## DDT – D-dopachrome decarboxylase in Equus caballus [F6VPI8]

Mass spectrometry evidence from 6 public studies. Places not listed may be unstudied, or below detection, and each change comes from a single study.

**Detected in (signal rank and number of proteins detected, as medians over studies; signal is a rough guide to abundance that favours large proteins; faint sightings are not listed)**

right atrium | #49 of 3000 (1 study)
left ventricle | #50 of 2700 (1 study)
left atrium | #110 of 2800 (2 studies, 45 to 180)
articular cartilage | #140 of 3000 (1 study)
superficial digital flexor tendon | #350 of 4600 (1 study)
deep digital flexor tendon | #350 of 3900 (1 study)
common digital extensor tendon | #480 of 3800 (1 study)
endometrium | #1000 of 2000 (1 study)
myofibroblasts | #1300 of 3200 (1 study)